Mus musculus Polb (DNA polymerase beta)

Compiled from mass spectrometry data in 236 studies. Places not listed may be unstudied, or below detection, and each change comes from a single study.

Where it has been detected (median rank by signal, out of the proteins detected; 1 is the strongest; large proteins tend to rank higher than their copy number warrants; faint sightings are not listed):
• Neuro-2a cells [rank 1500 of 6900 (3 studies, 1300 to 1600)]
• Th17 cells [rank 1400 of 6000 (1 study)]
• small cell lung cancer cells [rank 1400 of 5700 (1 study)]
• paw skin [rank 1700 of 6900 (2 studies, 730 to 2600)]
• round spermatids [rank 1600 of 6100 (2 studies, 1100 to 2100)]
• MEF cells [rank 1500 of 5100 (1 study)]
• NSC-34 cells [rank 1700 of 6300 (1 study)]
• embryo head [rank 1900 of 7400 (1 study)]
• neuroblastoma tumor [rank 2000 of 8200 (2 studies, 1200 to 2800)]
• forebrain excitatory neurons [rank 1500 of 4700 (1 study)]
• spermatocytes [rank 1900 of 7000 (1 study)]
• B16-F10 cells [rank 2000 of 7400 (1 study)]
• intestine [rank 2100 of 7800 (2 studies, 840 to 3300)]
• lymph node T cells [rank 2100 of 7000 (1 study)]
• naive CD4+ T cells [rank 1600 of 4200 (2 studies, 1400 to 1800)]
• CGR8 cells [rank 2000 of 6000 (1 study)]
• bone marrow inflammatory monocytes [rank 2100 of 6700 (1 study)]
• mIMCD-3 cells [rank 1900 of 5100 (2 studies, 1400 to 2300)]
• neural retina [rank 2100 of 6200 (2 studies, 1900 to 2200)]
• E0771 cells [rank 2000 of 6000 (1 study)]
• lung fibroblasts [rank 2200 of 7100 (1 study)]
• B16 cells [rank 2000 of 5600 (1 study)]
• pancreas [rank 2400 of 7900 (1 study)]
• skeletal muscle [rank 2300 of 6500 (3 studies, 2100 to 3800)]
• pancreatic cancer organoids [rank 2100 of 5100 (1 study)]
• lens [rank 1600 of 3200 (1 study)]
• LM3 cells [rank 2200 of 5800 (1 study)]
• cortical neurons [rank 2200 of 5800 (4 studies, 1300 to 4000)]
• glomerulus [rank 2400 of 6300 (3 studies, 2100 to 5400)]
• T cells [rank 2300 of 6100 (3 studies, 1500 to 3900)]
• glomerular endothelial cells [rank 1900 of 4000 (1 study)]
• ML-1 cells [rank 2500 of 7000 (1 study)]
• kidney medullary cells [rank 2000 of 4200 (1 study)]
• inhibitory forebrain neurons [rank 1900 of 3800 (1 study)]
• B cells [rank 2400 of 6000 (3 studies, 1400 to 2800)]
• spermatogonia [rank 2400 of 5900 (2 studies, 1700 to 3100)]
• testis [rank 2500 of 5900 (7 studies, 350 to 4100)]
• spleen B cells [rank 2500 of 5900 (2 studies)]
• LLC cells [rank 2400 of 5500 (1 study)]
• neocortex [rank 2400 of 5100 (1 study)]
• cortical neurons (Mus musculus with West Nile virus) [rank 2300 of 4800 (1 study)]
• CD4+ T cells [rank 2800 of 7100 (5 studies, 1900 to 3300)]
• activated CD4+ T cells [rank 2400 of 4800 (1 study)]
• gastruloids [rank 2500 of 5500 (1 study)]
• retina [rank 2600 of 5900 (6 studies, 1900 to 2800)]
• intestinal epithelial cells [rank 2900 of 7300 (1 study)]
• spinal cord stem cell cultures [rank 2400 of 4900 (1 study)]
• intestinal organoids [rank 2500 of 5300 (2 studies, 1600 to 3500)]
• neural stem cells [rank 2800 of 6500 (2 studies, 2600 to 3000)]
• microglia [rank 2900 of 7000 (5 studies, 2300 to 5500)]
• pluripotent stem cells [rank 2900 of 7000 (1 study)]
• Ba/F3 cells [rank 2600 of 5300 (2 studies)]
• naive CD8+ T cells [rank 2500 of 4700 (2 studies, 2400 to 2700)]
• natural killer cells [rank 2500 of 4600 (1 study)]
• hepatoma cells [rank 3400 of 8600 (1 study)]
• embryonic stem cells [rank 2900 of 6200 (12 studies, middle half 2400 to 3400)]
• lung tumor [rank 2500 of 4400 (1 study)]
• marginal zone B cells [rank 2600 of 4900 (1 study)]
• splenic marginal zone B cells [rank 2600 of 4900 (1 study)]
• cerebellum [rank 3100 of 6600 (5 studies, 2400 to 4900)]
• thymus [rank 3400 of 8000 (1 study)]
• MutuDC cells [rank 3100 of 6400 (1 study)]
• somites [rank 3300 of 7500 (1 study)]
• activated B cells [rank 3400 of 7800 (2 studies, 3200 to 3600)]
• CD8+ T cells [rank 3200 of 6800 (10 studies, middle half 2900 to 3400)]
• heart [rank 2700 of 4900 (3 studies, 1800 to 4600)]
• blood progenitor cells [rank 3500 of 8300 (1 study)]
• cardiac outflow tract [rank 3100 of 6200 (1 study)]
• bone marrow-derived macrophages [rank 3300 of 7100 (4 studies, 2000 to 5600)]
• anterior presomitic mesoderm [rank 3400 of 7500 (1 study)]
• intestinal crypts [rank 2500 of 4100 (1 study)]
• macrophages [rank 2900 of 5500 (2 studies, 2700 to 3200)]
• C2C12 cells [rank 3500 of 7200 (1 study)]
• ovary [rank 3400 of 6900 (2 studies, 3300 to 3500)]
• MH22a cells [rank 3300 of 6300 (1 study)]
• bone marrow pro/pre-B cells [rank 2700 of 4200 (1 study)]
• primary myoblasts [rank 3200 of 6000 (1 study)]
• N9 microglia [rank 3300 of 6300 (1 study)]
• retinal progenitor cells [rank 2900 of 4700 (1 study)]
• embryonic cerebral cortex [rank 3300 of 6200 (2 studies, 2600 to 4000)]
• IMG microglial cells [rank 3700 of 7700 (2 studies, 3400 to 4000)]
• pancreatic cancer cells [rank 3600 of 7100 (1 study)]
• peritoneal macrophages [rank 3600 of 6800 (1 study)]
• posterior presomitic mesoderm [rank 3700 of 7400 (1 study)]
• hepatocytes [rank 3500 of 6600 (3 studies, 2400 to 4400)]
• embryonic fibroblasts [rank 3500 of 6600 (14 studies, middle half 2500 to 3900)]
• jejunum [rank 3800 of 7600 (2 studies, 3100 to 4500)]
• subcutaneous adipose tissue [rank 4100 of 8700 (1 study)]
• primary neurons [rank 4300 of 9200 (1 study)]
• RAW264.7 cells [rank 3500 of 6200 (1 study)]
• kidney [rank 3900 of 7400 (6 studies, 1400 to 4800)]
• kidney glomerulus [rank 4300 of 8800 (1 study)]
• Hepa 1-6 cells [rank 3600 of 6100 (2 studies, 2500 to 4700)]
• fibroblasts [rank 4100 of 7900 (1 study)]
• spleen [rank 4100 of 7800 (6 studies, 2000 to 4400)]
• forebrain [rank 4000 of 7600 (1 study)]
• muscle stem cells [rank 3600 of 5900 (2 studies, 2700 to 4500)]
• tenocytes [rank 3800 of 6200 (1 study)]
• cortical astrocytes [rank 3900 of 6500 (1 study)]
• liver [rank 3900 of 6500 (15 studies, middle half 3300 to 4500)]
• embryo [rank 3600 of 5700 (1 study)]
• cerebral cortex [rank 4000 of 7000 (5 studies, 3600 to 5400)]
• J774A.1 cells [rank 3700 of 5900 (1 study)]
• colon epithelium (Mus musculus with Citrobacter rodentium) [rank 3800 of 6300 (1 study)]
• visceral adipose tissue [rank 4500 of 8700 (1 study)]
• cytotoxic T cells [rank 4000 of 6700 (4 studies, 3700 to 4100)]
• BV-2 cells [rank 4100 of 7100 (2 studies, 4000 to 4200)]
• hematopoietic progenitor cells [rank 4000 of 6600 (1 study)]
• liver sinusoidal endothelial cells [rank 4000 of 6500 (1 study)]
• iKras PDAC cells [rank 3500 of 5100 (1 study)]
• podocytes [rank 4300 of 7400 (1 study)]
• colon epithelial cells [rank 4200 of 7300 (2 studies, 4000 to 4400)]
• mast cells [rank 4000 of 6600 (1 study)]
• brain [rank 4400 of 7800 (5 studies, 3300 to 5400)]
• lung [rank 4700 of 8800 (4 studies, 2400 to 6100)]
• striatum [rank 4400 of 7700 (2 studies, 4000 to 4800)]
• NIH-3T3 cells [rank 4100 of 6800 (2 studies, 4000 to 4200)]
• dorsal root ganglion [rank 4700 of 8800 (2 studies, 4700 to 4800)]
• hippocampus [rank 4300 of 6900 (4 studies, 4000 to 5000)]
• AML cells [rank 3900 of 5600 (1 study)]
• colon [rank 4500 of 7500 (3 studies, 3000 to 5100)]
• brown adipose tissue [rank 4600 of 7900 (1 study)]
• Th2 cells [rank 4400 of 7200 (2 studies, 4100 to 4800)]
• astrocytes [rank 4200 of 6200 (1 study)]
• gonadal white adipocytes [rank 4700 of 7600 (1 study)]
• spinal cord macrophages [rank 4900 of 8400 (1 study)]
• γδT17 cells [rank 4200 of 6100 (1 study)]
• immortalized bone marrow-derived macrophages [rank 4400 of 6300 (1 study)]
• glomeruli [rank 5600 of 9700 (1 study)]
• cortex [rank 4600 of 6700 (1 study)]
• MIN6 cells [rank 5200 of 8300 (1 study)]
• cultured microglia [rank 4900 of 7000 (1 study)]

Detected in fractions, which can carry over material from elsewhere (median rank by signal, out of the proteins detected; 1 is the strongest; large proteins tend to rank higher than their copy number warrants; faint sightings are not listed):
• embryonic fibroblasts, chromatin gradient fraction 4 [rank 510 of 1900 (1 study)]
• embryonic stem cells, nucleus [rank 1400 of 6700 (1 study)]
• embryonic stem cells, chromatin [rank 2100 of 7900 (1 study)]

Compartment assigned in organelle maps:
• nuclear chromatin [E14TG2a cells]
• chromatin [E14TG2a cells]

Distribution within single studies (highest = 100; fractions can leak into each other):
• microglia 100, BV-2 cells 26, cultured microglia 10
• cerebellum 100, cerebral cortex 49, hippocampus 45
• paw skin 100, dorsal root ganglion 8, dorsal spinal cord 4
• cerebellum 100, tectum 51, olfactory bulb 50, septum 48, down to frontal cortex 39

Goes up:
• sepsis-associated acute kidney injury vs sepsis without kidney injury, both 24 h after LPS, in kidney of adult male C57BL/6 mice: 2.5x (n=6)
• IL-4 and IL-33 vs untreated, in cultured primary mouse mast cells: 1.6x (n=4)

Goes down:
• LPS + IL-4 stimulation vs naive, in primary B cells from mouse lymph nodes, activated in culture: 1.9x (n=3)
• LPS and IL-4 (24 h) vs naive, in CD19+ B cells sorted from lymph nodes of adult C57BL/6 mice: 1.6x (n=3)
• anti-IgM (40 h) vs naive, in B cells purified from lymph nodes of adult C57BL/6 mice: 1.6x (n=3)
• anti-IgM + anti-CD40 (40 h) vs naive, in B cells purified from lymph nodes of adult C57BL/6 mice: 1.9x (n=3)
• anti-IgM + anti-CD40 + IL-4 (40 h) vs naive, in B cells purified from lymph nodes of adult C57BL/6 mice: 2x (n=3)
• anti-IgM + IL-4 (40 h) vs naive, in B cells purified from lymph nodes of adult C57BL/6 mice: 1.7x (n=3)
• Compound 27 Elovl1 inhibitor (7 days) vs vehicle, in membrane fraction of bone marrow cells from INR leukemic mice co-cultured with bone marrow endothelial cells: 2.8x (n=3)
• 4 weeks vs 1 week of age, in brain of C57BL/6J mice: 2.5x (n=9)
• CD3/CD28 stimulation for 48 h vs not stimulated, Foxk1 knockout, in CD8+ T cells from wild-type mice: 1.5x (n=4)
• wild-type C. rodentium-attached cells (6 dpi) vs uninfected, in EpCAM+ colonic epithelial cells sorted from distal colon of C57BL/6 mice: 2x (n=3)
• CRM12 C. rodentium-attached cells (6 dpi) vs uninfected, in EpCAM+ colonic epithelial cells sorted from distal colon of C57BL/6 mice: 2.1x (n=3)
• C. rodentium-attached vs non-attached cells, CRM12 infection at 6 dpi, in EpCAM+ colonic epithelial cells sorted from distal colon of C57BL/6 mice: 1.6x (n=3)
• 4 weeks vs 1 week of age, in kidney of C57BL/6J mice: 1.7x (n=10)
• IFN-γ and LPS (24 h) vs untreated, in mouse RAW264.7 macrophage cell line: 2.1x (n=3, technical repeats)

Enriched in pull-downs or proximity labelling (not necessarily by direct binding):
• double-stranded ISD vs single-stranded ISD DNA, in nucleic acid affinity pull-downs from lysates of mouse RAW 264.7 macrophages: 2.5x (n=4)

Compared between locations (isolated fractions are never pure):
• cerebellum vs frontal cortex, in Mus musculus: 2.2x higher (n=8)
• liver vs brain, in Mus musculus: 1.4x higher (n=2)
• lung vs liver, ZT7, in Mus musculus nuclear extract: 1.7x lower (n=3)
• nucleus vs whole cell input, in mouse neural stem cells: 1.5x higher (n=4)
• outer nuclear layer vs photoreceptor segments, in control mice, in Mus musculus: 8.2x higher (n=6)